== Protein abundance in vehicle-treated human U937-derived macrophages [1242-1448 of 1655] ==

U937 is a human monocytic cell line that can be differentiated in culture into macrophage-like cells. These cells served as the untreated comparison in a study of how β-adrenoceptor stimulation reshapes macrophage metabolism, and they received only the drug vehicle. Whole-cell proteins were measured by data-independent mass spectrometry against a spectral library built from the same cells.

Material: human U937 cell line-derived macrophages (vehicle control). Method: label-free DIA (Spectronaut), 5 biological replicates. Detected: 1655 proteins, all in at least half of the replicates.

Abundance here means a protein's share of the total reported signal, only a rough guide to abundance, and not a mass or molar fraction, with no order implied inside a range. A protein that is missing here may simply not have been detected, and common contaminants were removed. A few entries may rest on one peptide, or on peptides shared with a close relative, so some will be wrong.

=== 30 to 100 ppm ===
ACACA (Acetyl-CoA carboxylase 1) [Q13085]; ACO2 (Aconitate hydratase, mitochondrial) [A2A274]; AP1M1 (AP-1 complex subunit mu-1) [E7ENJ6]; AP3D1 (AP-3 complex subunit delta-1) [A0A087WYN6]; ASCC2 (Activating signal cointegrator 1 complex subunit 2) [B1AH59]; ASPSCR1 (Tether-containing UBX domain for GLUT4) [J3KRG1]; ATP6AP1 (V-type proton ATPase subunit S1) [Q15904]; BAZ1A (Bromodomain adjacent to zinc finger domain protein 1A) [A0A087WWN7]; BCL2L1 (Bcl-2-like protein 1) [Q07817]; CD93 (Complement component C1q receptor) [Q9NPY3]; CLUH (Clustered mitochondria protein homolog) [K7EIG1].
CNNM4 (Metal transporter CNNM4) [Q6P4Q7]; DCTN5 (Dynactin subunit 5) [H3BR94]; DDB1 (DNA damage-binding protein 1) [F5GY55]; DNPEP (Aspartyl aminopeptidase) [E7EMB6]; DOCK5 (Dedicator of cytokinesis protein 5) [Q9H7D0]; DPP9 (Dipeptidyl peptidase 9) [Q86TI2]; EDEM1 (ER degradation-enhancing alpha-mannosidase-like protein 1) [Q92611]; EPDR1 (Mammalian ependymin-related protein 1) [Q9UM22]; FCGRT (IgG receptor FcRn large subunit p51) [M0QYM4]; FLII (Protein flightless-1 homolog) [Q13045]; FN3KRP (Ketosamine-3-kinase) [I3L378].
GGA3 (ADP-ribosylation factor-binding protein GGA3) [A0A087WYN2]; GNL2 (Nucleolar GTP-binding protein 2) [Q13823]; GOLGB1 (Golgin subfamily B member 1) [E7EU81]; GOLPH3 (Golgi phosphoprotein 3) [D6REM1]; GSTK1 (Glutathione S-transferase kappa 1) [C9JNT3]; H3BN98 (40S ribosomal protein S15a); HARS2 (Histidine--tRNA ligase, mitochondrial) [P49590]; HDHD5 (Haloacid dehalogenase-like hydrolase domain-containing 5) [Q9BXW7]; HSPA4L (Heat shock 70 kDa protein 4L) [E9PDE8]; INTS14 (Integrator complex subunit 14) [B4DJL6]; INTS9 (Integrator complex subunit 9) [E5RG70].
ITGA3 (Integrin alpha-3) [P26006]; ITPR1 (Inositol 1,4,5-trisphosphate-gated calcium channel ITPR1) [Q14643]; LYST (Lysosomal-trafficking regulator) [Q99698]; MDN1 (Midasin) [Q9NU22]; MED4 (Mediator of RNA polymerase II transcription subunit 4) [Q9NPJ6]; MMAA (MMAA protein) [Q495G5]; MON2 (Protein MON2 homolog) [F8VZV1]; MRPL19 (Large ribosomal subunit protein bL19m) [P49406]; MRPS34 (28S ribosomal protein S34, mitochondrial) [C9JJ19]; NDUFS1 (NADH-ubiquinone oxidoreductase 75 kDa subunit, mitochondrial) [B4DJ81]; NOP14 (Nucleolar protein 14) [E9PFK5].
NPEPL1 (Probable aminopeptidase NPEPL1) [H0YEP3]; OGFOD1 (Prolyl 3-hydroxylase OGFOD1) [A0A0A0MTR2]; PIP4K2A (Phosphatidylinositol 5-phosphate 4-kinase type-2 alpha) [H7BXS3]; PITHD1 (PITH domain-containing protein 1) [Q9GZP4]; PKM (Pyruvate kinase) [H3BR70]; PMVK (Phosphomevalonate kinase) [Q15126]; POLD1 (DNA polymerase) [M0QZR8]; PRC1 (Protein regulator of cytokinesis 1) [H0YL53]; PRPF6 (Pre-mRNA-processing factor 6) [O94906]; RAB14 (Ras-related protein Rab-14) [P61106]; RAB18 (Ras-related protein Rab-18) [A0A087X163].
RAB1B (Ras-related protein Rab-1B) [E9PLD0]; REEP6 (Receptor expression-enhancing protein 6) [Q96HR9]; RIC8A (Synembryn-A) [H0YEN0]; RINT1 (RAD50-interacting protein 1) [Q6NUQ1]; RNASEL (2-5A-dependent ribonuclease) [Q05823]; RPIA (Ribose-5-phosphate isomerase) [P49247]; RPP30 (Ribonuclease P protein subunit p30) [P78346]; RPS25 (Small ribosomal subunit protein eS25) [P62851]; SAE1 (SUMO-activating enzyme subunit 1) [M0QZS6]; SCYL3 (Protein-associating with the carboxyl-terminal domain of ezrin) [Q8IZE3]; SLC25A11 (Mitochondrial 2-oxoglutarate/malate carrier protein) [I3L1P8].
SLC4A1AP (Kanadaptin) [A0A087WWF4]; SMARCA4 (Transcription activator BRG1) [A0A0A0MT49]; SMUG1 (Single-strand selective monofunctional uracil DNA glycosylase) [D6RI04]; SNX4 (Sorting nexin-4) [F8W9T3]; SNX5 (Sorting nexin-5) [Q5QPE4]; SRP68 (Signal recognition particle subunit SRP68) [Q9UHB9]; STIM1 (Stromal interaction molecule 1) [E9PIQ8]; STK39 (STE20/SPS1-related proline-alanine-rich protein kinase) [Q9UEW8]; SUPT6H (Transcription elongation factor SPT6) [Q7KZ85]; TAF6L (TAF6-like RNA polymerase II p300/CBP-associated factor-associated factor 65 kDa subunit 6L) [Q9Y6J9]; TOE1 (Target of EGR1 protein 1) [Q96GM8].
TRIM24 (Transcription intermediary factor 1-alpha) [O15164]; TRIM28 (Transcription intermediary factor 1-beta) [M0R3C0]; TWNK (Twinkle mtDNA helicase) [Q96RR1]; UCHL5 (Ubiquitin carboxyl-terminal hydrolase) [Q5LJA5]; VAT1 (Synaptic vesicle membrane protein VAT-1 homolog) [K7ERT7]; WDR18 (WD repeat-containing protein 18) [A0A087X237]; WDR7 (WD repeat-containing protein 7) [A2RRE0]; ZFYVE26 (Zinc finger FYVE domain-containing protein 26) [G3V230].

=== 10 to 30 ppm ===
A0A1W2PNV4 (Actin-related protein 2/3 complex subunit 1A); AAK1 (AP2-associated protein kinase 1) [E9PG46]; ACBD3 (Golgi resident protein GCP60) [Q9H3P7]; AFG1L (AFG1-like ATPase) [H0Y5F4]; AHSA1 (Activator of 90 kDa heat shock protein ATPase homolog 1) [O95433]; ALG10 (Dol-P-Glc:Glc(2)Man(9)GlcNAc(2)-PP-Dol alpha-1,2-glucosyltransferase) [Q5BKT4]; ANAPC16 (Anaphase-promoting complex subunit 16) [A0A087WUN5]; ANKFY1 (Rabankyrin-5) [Q9P2R3]; ANTXR2 (Anthrax toxin receptor 2) [J3KPY9]; APOL2 (Apolipoprotein L2) [B0QYK8]; ARID1B (AT-rich interactive domain-containing protein 1B) [A0A1B0GTI6]; ARID2 (AT-rich interactive domain-containing protein 2) [Q68CP9]; BDH1 (D-beta-hydroxybutyrate dehydrogenase, mitochondrial) [C9K0G7]; BPTF (Nucleosome-remodeling factor subunit BPTF) [E7ETD6]; BRAT1 (Integrator complex assembly factor BRAT1) [Q6PJG6]; CALCOCO2 (Calcium-binding and coiled-coil domain-containing protein 2) [D6REB0]; CARM1 (Histone-arginine methyltransferase CARM1) [Q86X55]; CDC123 (Translation initiation factor eIF2 assembly protein) [O75794].
CDK5 (Cyclin-dependent kinase 5) [Q00535]; CENPV (Centromere protein V) [A0A0M3HER2]; CEP97 (Centrosomal protein of 97 kDa) [E9PG22]; CHD1 (Chromodomain-helicase-DNA-binding protein 1) [O14646]; CLINT1 (Clathrin interactor 1) [Q14677]; COASY (Bifunctional coenzyme A synthase) [Q13057]; COX6C (Cytochrome c oxidase subunit 6C) [P09669]; CUL3 (Cullin-3) [H7C1L6]; CWF19L1 (CWF19-like protein 1) [Q69YN2]; CYFIP2 (Cytoplasmic FMR1-interacting protein 2) [A0A087WTQ3]; DCAF1 (DDB1- and CUL4-associated factor 1) [Q9Y4B6]; DDRGK1 (DDRGK domain-containing protein 1) [Q96HY6]; DDX42 (ATP-dependent RNA helicase DDX42) [A0A0A0MSJ0]; DHX38 (Pre-mRNA-splicing factor ATP-dependent RNA helicase PRP16) [Q92620]; DICER1 (Endoribonuclease Dicer) [Q9UPY3]; DKC1 (H/ACA ribonucleoprotein complex subunit 4) [C9IYT0]; DKFZp781D1416 (Cohesin subunit SA-1) [Q68DW7]; DLST (Dihydrolipoyllysine-residue succinyltransferase component of 2-oxoglutarate dehydrogenase complex, mitochondrial) [P36957].
EIF2AK4 (eIF-2-alpha kinase GCN2) [H0YME5]; ELOB (Elongin-B) [A0A0B4J296]; EXOSC5 (Exosome complex component RRP46) [M0R050]; FADS2 (Acyl-CoA 6-desaturase) [O95864]; FAM126A (Hyccin) [B8ZZA2]; FAM98B (Protein FAM98B) [Q52LJ0]; FSCN1 (Fascin) [Q16658]; GCSH (Glycine cleavage system H protein, mitochondrial) [A0A1W2PQV2]; GEMIN5 (Gem-associated protein 5) [Q8TEQ6]; GPD1L (Glycerol-3-phosphate dehydrogenase 1-like protein) [Q8N335]; HERC1 (Probable E3 ubiquitin-protein ligase HERC1) [H0YNB1]; HMGCL (Hydroxymethylglutaryl-CoA lyase, mitochondrial) [P35914]; IDI1 (Isopentenyl-diphosphate Delta-isomerase 1) [Q13907]; IFIH1 (Interferon-induced helicase C domain-containing protein 1) [Q9BYX4]; INPP5D (Phosphatidylinositol 3,4,5-trisphosphate 5-phosphatase 1) [Q92835]; INTS12 (Integrator complex subunit 12) [A0A087WXN4]; KIF11 (Kinesin-like protein KIF11) [P52732]; KIF13B (Kinesin-like protein KIF13B) [Q9NQT8].
KPNA3 (Importin subunit alpha-4) [O00505]; LDB1 (LIM domain-binding protein 1) [Q86U70]; LMAN2L (VIP36-like protein) [Q9H0V9]; LSM14A (Protein LSM14 homolog A) [A0A140TA76]; MAPKAP1 (Target of rapamycin complex 2 subunit MAPKAP1) [B1AMB1]; MAT2A (S-adenosylmethionine synthase isoform type-2) [P31153]; MCIDAS (Multicilin) [I6L8E2]; MED24 (Mediator of RNA polymerase II transcription subunit 24) [A0A0B4J1W0]; MIA3 (Transport and Golgi organization protein 1 homolog) [A0A0A0MRH6]; MRPL38 (Large ribosomal subunit protein mL38) [Q96DV4]; MRPS17 (28S ribosomal protein S17, mitochondrial) [E9PE17]; MSTO1 (Protein misato homolog 1) [Q9BUK6]; MTA3 (Metastasis associated 1 family, member 3, isoform CRA_a) [D6W5A2]; MTCH2 (Mitochondrial carrier homolog 2) [E9PIE4]; NAA25 (N-alpha-acetyltransferase 25, NatB auxiliary subunit) [Q14CX7]; NCBP1 (Nuclear cap-binding protein subunit 1) [Q09161]; NCKAP1L (Nck-associated protein 1-like) [P55160]; NDUFV1 (NADH dehydrogenase [ubiquinone] flavoprotein 1, mitochondrial) [E9PMX3].
NUP160 (Nuclear pore complex protein Nup160) [G3V198]; PARK7 (Protein/nucleic acid deglycase DJ-1) [K7ELW0]; PHF3 (PHD finger protein 3) [E7ER40]; PIK3CD (Phosphatidylinositol 4,5-bisphosphate 3-kinase catalytic subunit delta isoform) [F8W9P4]; POP1 (Ribonucleases P/MRP protein subunit POP1) [Q99575]; PRTN3 (Myeloblastin) [P24158]; PSMD8 (26S proteasome non-ATPase regulatory subunit 8) [K7EJR3]; PTPA (Serine/threonine-protein phosphatase 2A activator) [A6PVN5]; PUM2 (Pumilio homolog 2) [C9JW01]; PXMP2 (Peroxisomal membrane protein 2) [F5H4N4]; RAB27B (Ras-related protein Rab-27B) [O00194]; RAP1GDS1 (Rap1 GTPase-GDP dissociation stimulator 1) [P52306]; RBM28 (RNA-binding protein 28) [C9JAA9]; RNASEH1 (Ribonuclease H1) [O60930]; RNF40 (E3 ubiquitin-protein ligase BRE1B) [H3BP71]; RNGTT (mRNA-capping enzyme) [O60942]; RPRD2 (Regulation of nuclear pre-mRNA domain-containing protein 2) [Q5VT52]; RPS3A (40S ribosomal protein S3a) [D6R9B6].
SAP30 (Histone deacetylase complex subunit SAP30) [O75446]; SDHB (Succinate dehydrogenase [ubiquinone] iron-sulfur subunit, mitochondrial) [P21912]; SIN3A (Paired amphipathic helix protein Sin3a) [Q96ST3]; SLC35A4 (SLC35A4 upstream open reading frame protein) [L0R6Q1]; SNX15 (Sorting nexin-15) [E9PMW6]; SPATA5L1 (Spermatogenesis-associated protein 5-like protein 1) [H0YCA5]; SRRT (Serrate RNA effector molecule homolog) [H7C3A1]; SSNA1 (Microtubule nucleation factor SSNA1) [O43805]; STK11IP (Serine/threonine-protein kinase 11-interacting protein) [Q8N1F8]; STX11 (Syntaxin-11) [O75558]; STX18 (Syntaxin-18) [D6RF48]; TBC1D10C (Carabin) [Q8IV04]; TBCD (Tubulin-specific chaperone D) [J3KR97]; TBL1X (F-box-like/WD repeat-containing protein TBL1X) [C9JCW3]; TBL3 (Transducin beta-like protein 3) [Q12788]; TERF2IP (Telomeric repeat-binding factor 2-interacting protein 1) [Q9NYB0]; TNPO2 (Transportin-2) [A0A075B780]; TOMM20 (Mitochondrial import receptor subunit TOM20 homolog) [Q15388].
TRAPPC12 (Trafficking protein particle complex subunit 12) [A0A0G2JQW1]; TRAPPC3 (Trafficking protein particle complex subunit) [A0A087WWM0]; TTI2 (TELO2-interacting protein 2) [E5RIH5]; TTK (Dual specificity protein kinase TTK) [P33981]; UGDH (UDP-glucose 6-dehydrogenase) [O60701]; UPF2 (Regulator of nonsense transcripts 2) [Q9HAU5]; VAC14 (Protein VAC14 homolog) [Q08AM6]; VPS39 (Vam6/Vps39-like protein) [Q96JC1]; VPS41 (Vacuolar protein sorting-associated protein 41 homolog) [P49754]; WDFY4 (WD repeat- and FYVE domain-containing protein 4) [Q6ZS81]; WDR3 (WD repeat-containing protein 3) [Q9UNX4]; ZCCHC3 (Zinc finger CCHC domain-containing protein 3) [Q9NUD5]; ZNF598 (E3 ubiquitin-protein ligase ZNF598) [H3BQQ2]; ZWILCH (Protein zwilch homolog) [Q9H900].